## Bacillus subtilis gspA (General stress protein A)

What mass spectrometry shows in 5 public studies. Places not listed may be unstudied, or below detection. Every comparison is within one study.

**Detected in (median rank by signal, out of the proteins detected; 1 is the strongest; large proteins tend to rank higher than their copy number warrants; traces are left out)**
- pellicle biofilm | no. 590 of 2500 (1 study)
- cultured cells | no. 1100 of 2000 (2 studies, 840 to 1300)

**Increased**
- Bacillus subtilis strain 168 (KM0) cells grown in mineral salt medium; 75 g/L surfactin (10 min) vs untreated: 5.2x (n=3)
- Bacillus subtilis PY79 wild-type cells; 3% ethanol (60 min) vs untreated: 250x (n=3)
- Bacillus subtilis PY79 cells with clean deletion of rsbRA-rsbS and all other stressosome components; 3% ethanol (60 min) vs untreated, in stressosome deletion strain: 5.7x (n=3)
- Bacillus subtilis PY79 cells with stop codons in rsbRA and rsbS and deletion of other stressosome components; 3% ethanol (60 min) vs untreated, in rsbRA/rsbS stop-codon strain: 580x (n=3)
- Bacillus subtilis PY79 cells with clean deletion of rsbRA-rsbS and all other stressosome components vs Bacillus subtilis PY79 wild-type cells; stressosome component deletion vs wild type, untreated: 2.5x (n=3)
- Bacillus subtilis PY79 cells with stop codons in rsbRA and rsbS and deletion of other stressosome components vs Bacillus subtilis PY79 wild-type cells; rsbRA and rsbS stop codons with other stressosome component deletions vs wild type, untreated: 1.8x (n=3)
- Bacillus subtilis cultures grown in LB medium at 37 °C; 15 min at 54 °C vs before heat shock, wild type: 24x (n=3)
- Bacillus subtilis cultures grown in LB medium at 37 °C; 30 min at 54 °C vs before heat shock, wild type: 11x (n=3)
- Bacillus subtilis cultures grown in LB medium at 37 °C; 15 min at 54 °C vs before heat shock, ymcA deletion: 20x (n=3)
- Bacillus subtilis cultures grown in LB medium at 37 °C; 30 min at 54 °C vs before heat shock, ymcA deletion: 8.9x (n=3)
- Bacillus subtilis cultures grown in LB medium at 37 °C; 60 min at 54 °C vs before heat shock, ymcA deletion: 4.7x (n=3)

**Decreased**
- Bacillus subtilis 168 cells grown in LB; transition phase vs late exponential phase, ymcA deletion: 3.3x (n=4)
- Bacillus subtilis 168 cells grown in LB; ymcA deletion vs (p)ppGpp0 parent, late exponential phase: 4.2x (n=4)
- pellicle biofilm of Bacillus subtilis NCIB 3610; 20 h vs 8 h of biofilm growth: 22x (n=3)
- pellicle biofilm of Bacillus subtilis NCIB 3610; 32 h vs 8 h of biofilm growth: 26x (n=3)